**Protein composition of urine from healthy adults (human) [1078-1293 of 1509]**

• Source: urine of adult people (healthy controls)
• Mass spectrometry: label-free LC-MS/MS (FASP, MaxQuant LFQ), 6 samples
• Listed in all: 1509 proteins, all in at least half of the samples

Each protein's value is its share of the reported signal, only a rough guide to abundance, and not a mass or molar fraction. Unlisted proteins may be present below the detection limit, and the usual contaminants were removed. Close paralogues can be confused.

| Gene | Protein | Abundance (ppm) | Found in |
| --- | --- | --- | --- |
| CFD | Complement factor D | 11 | 6/6 |
| BIRC6 | Dual E2 ubiquitin-conjugating enzyme/E3 ubiquitin-protein ligase BIRC6 | 11 | 6/6 |
| ITIH5 | Inter-alpha-trypsin inhibitor heavy chain H5 | 11 | 5/6 |
| HMGB2 | High mobility group protein B2 | 11 | 4/6 |
| PRTN3 | Myeloblastin | 11 | 5/6 |
| KRT8 | Keratin, type II cytoskeletal 8 | 11 | 6/6 |
| CD7 | T-cell antigen CD7 | 11 | 6/6 |
| IGHV3-30 | Immunoglobulin heavy variable 3-30 | 11 | 6/6 |
| DSP | Desmoplakin | 11 | 5/6 |
| DCN | Decorin | 11 | 5/6 |
| RAB1B | Ras-related protein Rab-1B | 11 | 6/6 |
| STAB2 | Stabilin-2 | 11 | 5/6 |
| CPNE8 | Copine-8 | 10 | 6/6 |
| GHR | Growth hormone receptor | 10 | 6/6 |
| CLEC5A | C-type lectin domain family 5 member A | 10 | 5/6 |
| CAP1 | Adenylyl cyclase-associated protein 1 | 10 | 5/6 |
| IGLON5 | IgLON family member 5 | 10 | 4/6 |
| IL2RA | Interleukin-2 receptor subunit alpha | 10 | 6/6 |
| IGHV3-48 | Immunoglobulin heavy variable 3-48 | 10 | 5/6 |
| DKK3 | Dickkopf-related protein 3 | 10 | 6/6 |
| SCARA5 | Scavenger receptor class A member 5 | 10 | 6/6 |
| FAM234A | Protein FAM234A | 10 | 6/6 |
| CPN1 | Carboxypeptidase N catalytic chain | 10 | 5/6 |
| BPIFB2 | BPI fold-containing family B member 2 | 10 | 6/6 |
| CRISPLD2 | Cysteine-rich secretory protein LCCL domain-containing 2 | 10 | 4/6 |
| UBE2N/UBE2NL | Ubiquitin-conjugating enzyme E2 N | 10 | 5/6 |
| GMFG | Glia maturation factor gamma | 10 | 6/6 |
| CPD | Carboxypeptidase D | 9.9 | 6/6 |
| ATP6V1B1 | V-type proton ATPase subunit B, kidney isoform | 9.9 | 6/6 |
| ADGRL2 | Adhesion G protein-coupled receptor L2 | 9.7 | 5/6 |
| PCOLCE2 | Procollagen C-endopeptidase enhancer 2 | 9.7 | 6/6 |
| SCARB2 | Lysosome membrane protein 2 | 9.7 | 6/6 |
| MYOC | Myocilin | 9.6 | 5/6 |
| IGFBP5 | Insulin-like growth factor-binding protein 5 | 9.6 | 6/6 |
| MUC6 | Mucin-6 | 9.6 | 4/6 |
| SLC26A4 | Pendrin | 9.6 | 3/6 |
| VIM | Vimentin | 9.5 | 6/6 |
| SUMO3/SUMO4 | Small ubiquitin-related modifier 3 | 9.4 | 6/6 |
| ACTN1 | Alpha-actinin-1 | 9.4 | 6/6 |
| SYPL1 | Synaptophysin-like protein 1 | 9.4 | 4/6 |
| OIT3 | Oncoprotein-induced transcript 3 protein | 9.4 | 6/6 |
| CMBL | Carboxymethylenebutenolidase homolog | 9.3 | 5/6 |
| ARPC3 | Actin-related protein 2/3 complex subunit 3 | 9.3 | 4/6 |
| JSRP1 | Junctional sarcoplasmic reticulum protein 1 | 9.2 | 6/6 |
| SPARC | SPARC | 9.2 | 6/6 |
| ASL | Argininosuccinate lyase | 9.2 | 5/6 |
| SCRN2 | Secernin-2 | 9.1 | 6/6 |
| C8B | Complement component C8 beta chain | 9.1 | 6/6 |
| ALDH9A1 | 4-trimethylaminobutyraldehyde dehydrogenase | 9 | 5/6 |
| SPOCK2 | Testican-2 | 9 | 5/6 |
| PTER | N-acetyltaurine hydrolase | 9 | 6/6 |
| FLOT2 | Flotillin-2 | 9 | 4/6 |
| APOL1 | Apolipoprotein L1 | 9 | 5/6 |
| PGRMC1 | Membrane-associated progesterone receptor component 1 | 8.9 | 4/6 |
| CNTN2 | Contactin-2 | 8.9 | 5/6 |
| TNR | Tenascin-R | 8.9 | 5/6 |
| NAP1L4 | Nucleosome assembly protein 1-like 4 | 8.8 | 6/6 |
| ATP6V0A4 | V-type proton ATPase 116 kDa subunit a 4 | 8.8 | 4/6 |
| ATP1A1 | Sodium/potassium-transporting ATPase subunit alpha-1 | 8.8 | 4/6 |
| PSMA5 | Proteasome subunit alpha type-5 | 8.7 | 5/6 |
| S100A14 | Protein S100-A14 | 8.7 | 5/6 |
| SLITRK5 | SLIT and NTRK-like protein 5 | 8.6 | 6/6 |
| MPZL1 | Myelin protein zero-like protein 1 | 8.6 | 6/6 |
| SIRPB2 | Signal-regulatory protein beta-2 | 8.6 | 6/6 |
| ADGRB2 | Adhesion G protein-coupled receptor B2 | 8.5 | 5/6 |
| ANXA7 | Annexin A7 | 8.5 | 6/6 |
| IL1R1 | Interleukin-1 receptor type 1 | 8.4 | 5/6 |
| FRK | Tyrosine-protein kinase FRK | 8.4 | 6/6 |
| ACP1 | Low molecular weight phosphotyrosine protein phosphatase | 8.3 | 3/6 |
| BIN1 | Myc box-dependent-interacting protein 1 | 8.3 | 6/6 |
| MINPP1 | Multiple inositol polyphosphate phosphatase 1 | 8.3 | 5/6 |
| GSS | Glutathione synthetase | 8.2 | 4/6 |
| IDS | Iduronate 2-sulfatase | 8.2 | 5/6 |
| AMPH | Amphiphysin | 8.2 | 6/6 |
| TLN1 | Talin-1 | 8.1 | 5/6 |
| INTS4 | Integrator complex subunit 4 | 8.1 | 4/6 |
| PEF1 | Peflin | 8.1 | 5/6 |
| TOLLIP | Toll-interacting protein | 8 | 5/6 |
| PBLD | Phenazine biosynthesis-like domain-containing protein | 7.9 | 6/6 |
| TMEM25 | Transmembrane protein 25 | 7.9 | 6/6 |
| GP5 | Platelet glycoprotein V | 7.9 | 5/6 |
| REG1B | Lithostathine-1-beta | 7.9 | 6/6 |
| CD81 | CD81 antigen | 7.8 | 4/6 |
| FZD8 | Frizzled-8 | 7.8 | 5/6 |
| APOB | Apolipoprotein B-100 | 7.8 | 6/6 |
| IGHV4OR15-8 | Putative V-set and immunoglobulin domain-containing-like protein IGHV4OR15-8 | 7.7 | 5/6 |
| P2RX4 | P2X purinoceptor 4 | 7.7 | 3/6 |
| IGLV3-10 | Immunoglobulin lambda variable 3-10 | 7.7 | 6/6 |
| GNB1 | Guanine nucleotide-binding protein G(I)/G(S)/G(T) subunit beta-1 | 7.6 | 6/6 |
| YWHAQ | 14-3-3 protein theta | 7.6 | 5/6 |
| TPST2 | Protein-tyrosine sulfotransferase 2 | 7.6 | 4/6 |
| CLPS | Colipase | 7.5 | 5/6 |
| MPO | Myeloperoxidase | 7.5 | 6/6 |
| TMEM59 | Transmembrane protein 59 | 7.5 | 6/6 |
| ROR2 | Tyrosine-protein kinase transmembrane receptor ROR2 | 7.4 | 6/6 |
| ADAM10 | Disintegrin and metalloproteinase domain-containing protein 10 | 7.3 | 4/6 |
| OTOF | Otoferlin | 7.3 | 3/6 |
| BHMT2 | S-methylmethionine--homocysteine S-methyltransferase BHMT2 | 7.3 | 4/6 |
| LAMA3 | Laminin subunit alpha-3 | 7.2 | 5/6 |
| NPR3 | Atrial natriuretic peptide receptor 3 | 7.2 | 5/6 |
| PCBP1 | Poly(rC)-binding protein 1 | 7.2 | 5/6 |
| MANSC1 | MANSC domain-containing protein 1 | 7.1 | 4/6 |
| MYH9 | Myosin-9 | 7.1 | 6/6 |
| HAGH | Hydroxyacylglutathione hydrolase, mitochondrial | 7.1 | 5/6 |
| SH3BGRL | Adapter SH3BGRL | 7.1 | 6/6 |
| HSP90AB1 | Heat shock protein HSP 90-beta | 7 | 3/6 |
| CEACAM6 | Cell adhesion molecule CEACAM6 | 7 | 6/6 |
| CDH8 | Cadherin-8 | 7 | 5/6 |
| HPGD | 15-hydroxyprostaglandin dehydrogenase [NAD(+)] | 7 | 6/6 |
| CYCS | Cytochrome c | 6.9 | 4/6 |
| SCG5 | Neuroendocrine protein 7B2 | 6.9 | 6/6 |
| TBCB | Tubulin-folding cofactor B | 6.9 | 3/6 |
| ADAM8 | Disintegrin and metalloproteinase domain-containing protein 8 | 6.8 | 3/6 |
| BBOX1 | Gamma-butyrobetaine dioxygenase | 6.8 | 5/6 |
| HAAO | 3-hydroxyanthranilate 3,4-dioxygenase | 6.8 | 5/6 |
| SMPDL3B | Acid sphingomyelinase-like phosphodiesterase 3b | 6.8 | 6/6 |
| APOC1 | Apolipoprotein C-I | 6.7 | 3/6 |
| TMED1 | Transmembrane emp24 domain-containing protein 1 | 6.7 | 5/6 |
| CMPK1 | UMP-CMP kinase | 6.6 | 5/6 |
| GPT | Alanine aminotransferase 1 | 6.6 | 4/6 |
| CD300LF | CMRF35-like molecule 1 | 6.6 | 5/6 |
| ADAMTS16 | A disintegrin and metalloproteinase with thrombospondin motifs 16 | 6.6 | 5/6 |
| RALB | Ras-related protein Ral-B | 6.6 | 5/6 |
| MMP2 | 72 kDa type IV collagenase | 6.6 | 6/6 |
| CNTNAP2 | Contactin-associated protein-like 2 | 6.6 | 4/6 |
| PSMB9 | Proteasome subunit beta type-9 | 6.5 | 4/6 |
| COPB2 | Coatomer subunit beta' | 6.5 | 5/6 |
| TXNDC17 | Thioredoxin domain-containing protein 17 | 6.4 | 4/6 |
| TMPRSS11E | Transmembrane protease serine 11E | 6.4 | 3/6 |
| GOLM2 | Protein GOLM2 | 6.4 | 5/6 |
| IGHV3-7 | Immunoglobulin heavy variable 3-7 | 6.4 | 5/6 |
| C11orf52 | Uncharacterized protein C11orf52 | 6.3 | 5/6 |
| CZIB | CXXC motif containing zinc binding protein | 6.3 | 4/6 |
| KREMEN1 | Kremen protein 1 | 6.3 | 6/6 |
| HTRA1 | Serine protease HTRA1 | 6.3 | 6/6 |
| PCDH9 | Protocadherin-9 | 6.3 | 6/6 |
| LYNX1 | Ly-6/neurotoxin-like protein 1 | 6.3 | 3/6 |
| ANXA6 | Annexin A6 | 6.2 | 4/6 |
| CCN1 | CCN family member 1 | 6.2 | 6/6 |
| CALCA | Calcitonin | 6.2 | 6/6 |
| C8A | Complement component C8 alpha chain | 6.1 | 6/6 |
| INHBC | Inhibin beta C chain | 6 | 4/6 |
| GLG1 | Golgi apparatus protein 1 | 6 | 3/6 |
| EPS8L1 | Epidermal growth factor receptor kinase substrate 8-like protein 1 | 6 | 5/6 |
| ADH5 | Alcohol dehydrogenase class-3 | 6 | 4/6 |
| VPS37B | Vacuolar protein sorting-associated protein 37B | 6 | 5/6 |
| CDA | Cytidine deaminase | 6 | 3/6 |
| TTC6 | Tetratricopeptide repeat domain 6 | 6 | 4/6 |
| CTSF | Cathepsin F | 5.9 | 5/6 |
| CEACAM5 | Cell adhesion molecule CEACAM5 | 5.9 | 5/6 |
| CPNE3 | Copine-3 | 5.9 | 3/6 |
| LAMA2 | Laminin subunit alpha-2 | 5.9 | 6/6 |
| GRB2 | Growth factor receptor-bound protein 2 | 5.8 | 4/6 |
| LYPD6B | Ly6/PLAUR domain-containing protein 6B | 5.8 | 6/6 |
| SELP | P-selectin | 5.8 | 5/6 |
| MVB12A | Multivesicular body subunit 12A | 5.8 | 4/6 |
| MAN2B1 | Lysosomal alpha-mannosidase | 5.8 | 5/6 |
| HTRA3 | Serine protease HTRA3 | 5.8 | 3/6 |
| PCK1 | Phosphoenolpyruvate carboxykinase, cytosolic [GTP] | 5.8 | 5/6 |
| CLCA4 | Calcium-activated chloride channel regulator 4 | 5.6 | 3/6 |
| PKD1 | Polycystin-1 | 5.6 | 6/6 |
| ALAD | Delta-aminolevulinic acid dehydratase | 5.6 | 5/6 |
| DCBLD2 | Discoidin, CUB and LCCL domain-containing protein 2 | 5.5 | 3/6 |
| ZNF185 | Zinc finger protein 185 | 5.5 | 3/6 |
| CD83 | CD83 antigen | 5.5 | 6/6 |
| ATP6V1E1 | V-type proton ATPase subunit E 1 | 5.5 | 4/6 |
| APOC3 | Apolipoprotein C-III | 5.4 | 6/6 |
| NIT2 | Omega-amidase NIT2 | 5.4 | 4/6 |
| SERPINB8 | Serpin B8 | 5.4 | 5/6 |
| PSMA3 | Proteasome subunit alpha type-3 | 5.4 | 3/6 |
| CGREF1 | Cell growth regulator with EF hand domain protein 1 | 5.4 | 3/6 |
| VSIG2 | V-set and immunoglobulin domain-containing protein 2 | 5.4 | 6/6 |
| SCARF2 | Scavenger receptor class F member 2 | 5.4 | 6/6 |
| TRIM29 | Tripartite motif-containing protein 29 | 5.4 | 3/6 |
| PAPLN | Papilin | 5.4 | 4/6 |
| HLA-A | HLA class I histocompatibility antigen, A alpha chain | 5.3 | 4/6 |
| RAB21 | Ras-related protein Rab-21 | 5.3 | 5/6 |
| KRAS | GTPase KRas | 5.3 | 5/6 |
| NCCRP1 | F-box only protein 50 | 5.3 | 4/6 |
| FSHB | Follitropin subunit beta | 5.2 | 6/6 |
| LMNB1 | Lamin-B1 | 5.2 | 3/6 |
| RAB4A | Ras-related protein Rab-4A | 5.2 | 6/6 |
| LY75/CD302 | Lymphocyte antigen 75 | 5.2 | 6/6 |
| C4BPB | C4b-binding protein beta chain | 5.2 | 5/6 |
| PRDX3 | Thioredoxin-dependent peroxide reductase, mitochondrial | 5.2 | 5/6 |
| NUCB2 | Nucleobindin-2 | 5.2 | 5/6 |
| TFPI | Tissue factor pathway inhibitor | 5.1 | 5/6 |
| VAMP2 | Vesicle-associated membrane protein 2 | 5 | 3/6 |
| PTPRZ1 | Receptor-type tyrosine-protein phosphatase zeta | 5 | 6/6 |
| SNX18 | Sorting nexin-18 | 5 | 5/6 |
| BAIAP2L1 | BAR/IMD domain-containing adapter protein 2-like 1 | 5 | 6/6 |
| COMT | Catechol O-methyltransferase | 5 | 3/6 |
| PSMA4 | Proteasome subunit beta type | 4.9 | 4/6 |
| UBE2L3 | Ubiquitin-conjugating enzyme E2 L3 | 4.9 | 4/6 |
| ASPDH | Aspartate dehydrogenase domain-containing protein | 4.9 | 5/6 |
| CAPZA2 | F-actin-capping protein subunit alpha-2 | 4.9 | 3/6 |
| APOC2 | Apolipoprotein C-II | 4.9 | 4/6 |
| UBA1 | Ubiquitin-like modifier-activating enzyme 1 | 4.8 | 3/6 |
| DSTN | Destrin | 4.8 | 4/6 |
| S100A13 | Protein S100-A13 | 4.8 | 5/6 |
| APRT | Adenine phosphoribosyltransferase | 4.8 | 3/6 |
| IGSF21 | Immunoglobulin superfamily member 21 | 4.8 | 5/6 |
| ALDH7A1 | Alpha-aminoadipic semialdehyde dehydrogenase | 4.7 | 4/6 |
| CXADR | Coxsackievirus and adenovirus receptor | 4.7 | 5/6 |
| HEPACAM2 | HEPACAM family member 2 | 4.7 | 4/6 |
| ARHGDIB | Rho GDP-dissociation inhibitor 2 | 4.6 | 5/6 |
| TPD52L2 | Tumor protein D54 | 4.6 | 4/6 |
| IGLV2-14 | Immunoglobulin lambda variable 2-14 | 4.6 | 3/6 |
| SMPD1 | Sphingomyelin phosphodiesterase | 4.6 | 3/6 |
| SPP2 | Secreted phosphoprotein 24 | 4.6 | 4/6 |
| CPPED1 | Serine/threonine-protein phosphatase CPPED1 | 4.5 | 5/6 |
| KIF12 | Kinesin-like protein KIF12 | 4.5 | 3/6 |
| PGD | 6-phosphogluconate dehydrogenase, decarboxylating | 4.5 | 5/6 |
| G6PD | Glucose-6-phosphate 1-dehydrogenase | 4.5 | 5/6 |
| ZYX | Zyxin | 4.5 | 3/6 |
| TBC1D10B | TBC1 domain family member 10B | 4.4 | 5/6 |